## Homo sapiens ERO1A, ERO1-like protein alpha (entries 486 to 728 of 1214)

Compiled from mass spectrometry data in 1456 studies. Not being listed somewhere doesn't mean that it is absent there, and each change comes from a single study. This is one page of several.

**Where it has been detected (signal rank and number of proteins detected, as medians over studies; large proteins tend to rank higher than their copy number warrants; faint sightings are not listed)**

skull bone marrow | no. 1000 of 4300 (1 study)
coronary artery endothelial cells | no. 970 of 3900 (4 studies, 530 to 1100)
MDA-MB-468 cells | no. 1200 of 5600 (5 studies, 930 to 2000)
JSQ-3 cells | no. 890 of 3300 (1 study)
nasal secretions | no. 580 of 1400 (1 study)
trophoblast stem cells | no. 1100 of 5200 (2 studies, 750 to 1500)
A549 cells (Homo sapiens with Influenza B virus) | no. 1100 of 5300 (1 study)
testicular peritubular cells | no. 790 of 2600 (2 studies, 770 to 800)
RS4;11 cells | no. 1200 of 5800 (1 study)
SET-2 cells | no. 1200 of 5900 (1 study)
Ewing sarcoma cells | no. 1300 of 7300 (1 study)
iPSC-derived neuronal cells | no. 1400 of 7600 (1 study)
Hs 766T cells | no. 820 of 2700 (1 study)
2102Ep cells | no. 890 of 3200 (1 study)
ileum | no. 940 of 3500 (1 study)
thyroid gland | no. 1000 of 4000 (3 studies, 950 to 1300)
MOLT-4 cells | no. 1200 of 5600 (2 studies, 970 to 1400)
MRC-5 cells (Homo sapiens with Simian adenovirus Y25 with Severe acute respiratory syndrome coronavirus 2) | no. 1200 of 5900 (1 study)
QBI-293 cells | no. 1300 of 7000 (1 study)
HFE cells | no. 650 of 1700 (1 study)
brain endothelial cells | no. 1500 of 8500 (1 study)
HaCaT cells | no. 800 of 2500 (9 studies, middle half 740 to 1000)
A673 cells | no. 1200 of 5900 (2 studies, 1100 to 1400)
293T cells (Homo sapiens with Severe acute respiratory syndrome coronavirus 2) | no. 1400 of 7600 (1 study)
NLF cells | no. 960 of 3600 (1 study)
A549-ACE2 cells | no. 1200 of 5700 (3 studies, 1200 to 2300)
SKOV3-IP1 cells | no. 1300 of 6300 (1 study)
ocular surface | no. 640 of 1600 (1 study)
olfactory neuroepithelial cells | no. 870 of 2900 (1 study)
synovial fibroblasts | no. 1000 of 4100 (2 studies, 780 to 1300)
jejunal mucosa | no. 1300 of 6400 (1 study)
cardiac endothelial cells | no. 1500 of 8400 (1 study)
LN-18 cells | no. 770 of 2300 (1 study)
RMG-1 cells | no. 810 of 2500 (1 study)
HEK293T cells | no. 1200 of 5300 (45 studies, middle half 970 to 1300)
endothelial colony forming cells | no. 1500 of 8300 (1 study)
exocrine pancreas parenchyma | no. 800 of 2500 (1 study)
iPS cells | no. 1000 of 3800 (4 studies, 910 to 1100)
carotid artery | no. 760 of 2200 (1 study)
osteoblasts | no. 1400 of 7100 (1 study)
lung | no. 1000 of 4000 (8 studies, middle half 710 to 1700)
peripheral blood mononuclear cells | no. 1300 of 5900 (5 studies, 710 to 1700)
pancreatic tumor stroma | no. 710 of 1900 (1 study)
U251 cells | no. 1200 of 5400 (3 studies, 980 to 1800)
mobilized peripheral blood CD34+ cells | no. 1500 of 8300 (1 study)
CHLA-266 cells | no. 860 of 2700 (1 study)
MO3.13 cells | no. 920 of 3200 (1 study)
conventional CD4+ T cells | no. 890 of 3000 (1 study)
KGN cells | no. 1000 of 4100 (3 studies, 800 to 1500)
placenta | no. 650 of 1600 (3 studies, 160 to 670)
BT-474 cells | no. 1300 of 5800 (4 studies, 940 to 1800)
OCI-AML2 cells | no. 1200 of 5200 (2 studies, 1100 to 1200)
circulating osteoprogenitor cells | no. 880 of 2900 (1 study)
duodenum | no. 560 of 1200 (1 study)
breast cell lines | no. 800 of 2300 (1 study)
iPSC-derived skeletal muscle cells | no. 560 of 1200 (1 study)
hepatocytes | no. 980 of 3500 (7 studies, 620 to 1500)
placental villi (Homo sapiens with Zika virus) | no. 940 of 3200 (1 study)
neural stem cells | no. 1500 of 8400 (2 studies, 1400 to 1600)
bone marrow plasma cells | no. 1200 of 4900 (2 studies, 770 to 1600)
iPSC-derived midbrain progenitor cells | no. 1400 of 6700 (1 study)
glioblastoma stem cells | no. 900 of 2900 (2 studies, 710 to 1100)
OVCAR-8 cells | no. 1100 of 4100 (2 studies, 880 to 1300)
Caki-1 cells | no. 880 of 2800 (2 studies, 560 to 1200)
Expi293F cells | no. 970 of 3400 (1 study)
skull | no. 1100 of 4200 (2 studies, 880 to 1300)
kidney endothelial cells | no. 1500 of 8500 (1 study)
colon mucosa | no. 1000 of 3700 (4 studies, 840 to 1200)
skeletal muscle organoids | no. 500 of 920 (1 study)
NIH:OVCAR-3 cells | no. 1200 of 4900 (1 study)
143B cells | no. 1100 of 4500 (1 study)
CaOV3 cells | no. 1200 of 5000 (1 study)
THP-1 macrophages | no. 1200 of 4800 (8 studies, middle half 920 to 1400)
ES-2 cells | no. 1200 of 4800 (1 study)
pancreas | no. 850 of 2600 (7 studies, 170 to 1000)
iPSC-derived cortical neurons | no. 1200 of 5500 (2 studies, 920 to 1600)
DAOY cells | no. 1300 of 5900 (2 studies, 910 to 1700)
Huh7 cells (Homo sapiens with Severe acute respiratory syndrome coronavirus 2) | no. 1300 of 5900 (2 studies, 1200 to 1400)
NCI-H838 cells | no. 950 of 3100 (1 study)
MRC-5 cells | no. 1000 of 3500 (3 studies, 380 to 1300)
peripheral blood leukocytes | no. 1100 of 4100 (1 study)
iPSC-derived astrocytes (Homo sapiens with JC polyomavirus) | no. 1500 of 7600 (1 study)
double-positive cells | no. 1300 of 5800 (1 study)
carotid atherosclerotic plaque | no. 930 of 3000 (2 studies, 600 to 1300)
NB1 cells | no. 1600 of 8300 (2 studies, 960 to 2200)
urinary bladder | no. 940 of 3100 (2 studies, 780 to 1100)
A549-ACE2 cells (Homo sapiens with Severe acute respiratory syndrome coronavirus 2) | no. 1300 of 5700 (3 studies, 1100 to 2200)
adipose-derived stem cells | no. 950 of 3100 (1 study)
HGEK-16 gingival keratinocytes (Homo sapiens with Aggregatibacter actinomycetemcomitans) | no. 990 of 3300 (1 study)
NCI-H23 cells | no. 1300 of 6100 (2 studies, 660 to 2000)
abdominal aorta | no. 420 of 600 (1 study)
neural progenitor cells | no. 1300 of 5700 (5 studies, 370 to 1600)
KG-1 cells | no. 1300 of 6000 (1 study)
A375R cells | no. 1300 of 5600 (1 study)
CD3+ T cells | no. 960 of 3100 (1 study)
umbilical cord blood | no. 810 of 2200 (1 study)
KMS-34 cells | no. 1200 of 4700 (1 study)
NCI-H292 cells | no. 780 of 2000 (1 study)
intervertebral disc (Homo sapiens with Mycobacterium tuberculosis) | no. 640 of 1400 (1 study)
hepatocyte spheroids | no. 980 of 3200 (3 studies, 520 to 1100)
MDA-MB-435 cells | no. 780 of 2000 (1 study)
SW1710 cells | no. 870 of 2500 (1 study)
hepatocyte-like cells | no. 1000 of 3300 (1 study)
tear fluid | no. 910 of 2700 (6 studies, 460 to 1700)
myotubes | no. 880 of 2500 (3 studies, 280 to 950)
CD34+ bone marrow cells | no. 1100 of 4100 (1 study)
pancreatic stroma | no. 790 of 2000 (1 study)
HK-2 cells | no. 1200 of 4600 (2 studies, 640 to 1700)
SK-N-SH cells (Homo sapiens with Severe acute respiratory syndrome coronavirus 2) | no. 1200 of 4600 (1 study)
iPSC-derived neurons | no. 1400 of 6800 (6 studies, 1000 to 4400)
intrahepatic cholangiocarcinoma cell lines | no. 910 of 2700 (1 study)
Flp-In 293 cells | no. 1500 of 7700 (1 study)
colon goblet cells | no. 1500 of 6800 (1 study)
induced neurons | no. 1500 of 6700 (4 studies, 1100 to 1600)
MEG-01 cells | no. 1500 of 7300 (2 studies, 1400 to 1700)
tumor | no. 1400 of 6200 (1 study)
astrocytes | no. 1100 of 4000 (3 studies, 620 to 1700)
UPMD2 cells | no. 1000 of 3200 (1 study)
iPSC-derived myoblasts | no. 1400 of 5700 (1 study)
blood | no. 1000 of 3400 (1 study)
ovarian clear cell carcinoma cells | no. 1400 of 6100 (1 study)
C3A cells | no. 1100 of 3400 (1 study)
22Rv1 cells | no. 1300 of 5100 (9 studies, middle half 900 to 1700)
H460 cells | no. 1200 of 4800 (2 studies, 930 to 1600)
HSC-6 cells | no. 1000 of 3200 (1 study)
dentate gyrus | no. 1300 of 4900 (1 study)
infrarenal aorta | no. 870 of 2300 (1 study)
premotor cortex | no. 1100 of 3700 (1 study)
RPE1 cells | no. 1100 of 3800 (4 studies, 800 to 1500)
glioma stem cells | no. 1500 of 7000 (3 studies, 860 to 2400)
H1792 cells | no. 980 of 2900 (1 study)
placental villi | no. 1000 of 3200 (1 study)
amniotic fluid cells | no. 860 of 2200 (2 studies, 540 to 1200)
SNU-387 cells | no. 1500 of 6300 (2 studies, 940 to 2000)
oral squamous cell carcinoma tissue | no. 760 of 1700 (1 study)
Huh-7 Lunet cells | no. 960 of 2700 (1 study)
WM-266-4 cells | no. 910 of 2500 (1 study)
GSC456 glioblastoma stem cells | no. 1500 of 7000 (1 study)
medulloblastoma tumor | no. 1700 of 8300 (1 study)
D283 Med cells | no. 1800 of 9600 (1 study)
patient-derived glioblastoma cells | no. 1200 of 4100 (1 study)
mural thrombus | no. 770 of 1700 (1 study)
trophectoderm-like cells | no. 1700 of 8600 (1 study)
LNCaP cells | no. 1300 of 5000 (8 studies, middle half 930 to 1500)
ACHN cells | no. 1100 of 3400 (1 study)
TEX cells | no. 1500 of 6800 (1 study)
mitral valve | no. 1000 of 3000 (1 study)
HAP1 cells | no. 1600 of 7100 (11 studies, middle half 1500 to 1800)
SIG-M5 cells | no. 1500 of 5800 (1 study)
HFE145 cells | no. 930 of 2400 (1 study)
IMR-90 cells | no. 1700 of 7500 (1 study)
NCI-H1650 cells | no. 1100 of 3300 (1 study)
glioblastoma cells | no. 1200 of 3600 (5 studies, 420 to 1600)
skin | no. 1100 of 3400 (10 studies, middle half 840 to 1400)
endometrial stromal cells | no. 680 of 1300 (1 study)
prostate | no. 1300 of 4700 (2 studies)
articular chondrocytes | no. 1600 of 7200 (1 study)
MV4-11 cells | no. 1500 of 6300 (6 studies, 1400 to 1700)
HGEK-16 gingival keratinocytes (Homo sapiens with Aggregatibacter aphrophilus with Aggregatibacter actinomycetemcomitans) | no. 1100 of 3300 (1 study)
LUHMES cells | no. 1300 of 4700 (2 studies, 1100 to 1600)
HGEK-16 gingival keratinocytes (Homo sapiens with Aggregatibacter aphrophilus) | no. 1100 of 3300 (1 study)
CD34+ hematopoietic stem/progenitor cells | no. 1600 of 7000 (1 study)
K562 cells | no. 1500 of 6200 (20 studies, middle half 980 to 1700)
tonsil | no. 1200 of 3600 (2 studies, 1100 to 1300)
UT-7 cells | no. 1500 of 5900 (1 study)
H1944 cells | no. 1000 of 2700 (1 study)
HEK293T cells (Homo sapiens with Human immunodeficiency virus 2) | no. 560 of 810 (1 study)
pluripotent stem cell-derived neurons | no. 1300 of 4100 (1 study)
bronchoalveolar lavage fluid | no. 1100 of 3300 (2 studies, 810 to 1500)
Burkitt lymphoma tumor | no. 1400 of 4900 (1 study)
OCI-AML3 cells | no. 1300 of 4300 (3 studies, 950 to 1500)
H292 cells | no. 820 of 1700 (1 study)
BeWo b30 cells | no. 1300 of 4000 (1 study)
MCF7 and T47D cells | no. 1700 of 7400 (1 study)
SiHa cells (Homo sapiens with Human papillomavirus type 16) | no. 1300 of 3900 (1 study)
THP-1 cells (Homo sapiens with Mycobacterium marinum) | no. 1100 of 3100 (1 study)
HD-MB03 cells | no. 1300 of 4300 (2 studies, 970 to 1700)
THP-1 cells (Homo sapiens with Semliki Forest virus) | no. 1400 of 4900 (1 study)
HGEK-16 gingival keratinocytes | no. 1100 of 3100 (1 study)
colon | no. 1400 of 4400 (6 studies, 470 to 2100)
breast | no. 1600 of 5900 (3 studies, 1300 to 2400)
induced pluripotent stem cells | no. 1800 of 7300 (17 studies, middle half 1300 to 2400)
cartilage chondrocytes | no. 1100 of 3100 (1 study)
VCaP cells | no. 1600 of 6300 (2 studies, 1200 to 2000)
synovial membrane | no. 1700 of 7000 (1 study)
SK-MEL-239 cells | no. 1400 of 4700 (1 study)
SKM-1 cells | no. 1600 of 6000 (1 study)
skin mast cells | no. 1100 of 2900 (1 study)
B cells | no. 1100 of 2900 (3 studies, 1000 to 3500)
frontal cortex | no. 1300 of 3900 (4 studies, 1200 to 1600)
SEM cells | no. 1900 of 8100 (1 study)
2-cell embryo | no. 1700 of 6100 (1 study)
stratum corneum | no. 1300 of 3500 (1 study)
anus | no. 1100 of 2600 (1 study)
thrombus | no. 760 of 1200 (1 study)
LNCaP AI cells | no. 1800 of 6700 (1 study)
Huh7 cells (Homo sapiens with Dengue virus) | no. 930 of 1800 (1 study)
K029A cells | no. 1800 of 6600 (1 study)
white matter | no. 1800 of 6900 (1 study)
adipose tissue mast cells | no. 1200 of 3000 (1 study)
pluripotent stem cells | no. 1700 of 5600 (1 study)
imBMEP-A cells | no. 1300 of 3500 (1 study)
SNU-475 cells | no. 710 of 1000 (1 study)
ECRF24 cells | no. 1300 of 3300 (1 study)
breast tumor | no. 1400 of 4100 (7 studies, 900 to 1500)
cardiac microtissue | no. 1300 of 3300 (1 study)
iPSC-derived cardiomyocytes | no. 1500 of 4600 (8 studies, middle half 1400 to 1800)
MUTZ-3 cells | no. 1500 of 4200 (1 study)
AC16 cells (Homo sapiens with Severe acute respiratory syndrome coronavirus 2) | no. 1500 of 4400 (1 study)
anterior lens capsule | no. 1700 of 5500 (1 study)
SupT1 cells | no. 1100 of 2300 (1 study)
CA1 region of hippocampus | no. 1700 of 5300 (1 study)
Ewing sarcoma xenograft tumors (Homo sapiens with Mus musculus) | no. 1700 of 5600 (1 study)
THP-1 cells | no. 1600 of 5100 (15 studies, middle half 1300 to 1800)
C1R cells | no. 1100 of 2200 (1 study)
meningioma | no. 1100 of 2100 (1 study)
BEAS-2B cells | no. 1600 of 5100 (2 studies, 1300 to 1900)
heart | no. 1500 of 4200 (3 studies, 730 to 2600)
glioblastoma tumor | no. 1300 of 3100 (1 study)
786-O cells | no. 930 of 1600 (1 study)
distal colon | no. 910 of 1600 (1 study)
visceral adipose tissue | no. 1100 of 2500 (1 study)
cultured adipocytes | no. 1800 of 6000 (1 study)
A431/CCKBR cells | no. 1400 of 3500 (1 study)
brainstem | no. 1500 of 4000 (1 study)
thoracic aorta | no. 1900 of 6800 (1 study)
SUIT-2 cells | no. 1200 of 2500 (1 study)
neural stem cell spheroids | no. 1200 of 2600 (1 study)
brain | no. 1700 of 4900 (4 studies, 1400 to 1900)
Huh7 cells (Homo sapiens with Poliovirus) | no. 1000 of 1800 (1 study)
neuroepithelial stem cells | no. 1400 of 3200 (1 study)
intestine | no. 1200 of 2600 (1 study)
IMR-32 cells | no. 1400 of 3200 (1 study)
cortical plate | no. 1200 of 2600 (1 study)
perirhinal cortex | no. 1700 of 4900 (1 study)
naive pluripotent stem cells | no. 1600 of 4300 (1 study)
LNCaP-abl cells | no. 1000 of 1900 (1 study)
dorsolateral prefrontal cortex | no. 1300 of 2800 (1 study)
honeycomb cyst airway | no. 1400 of 3500 (1 study)
dental plaque (microbial community with Homo sapiens) | no. 1200 of 2500 (1 study)
Purkinje cells | no. 1400 of 3400 (1 study)
olfactory bulb | no. 1400 of 3000 (2 studies, 1300 to 1400)
craniopharyngioma | no. 1500 of 3600 (1 study)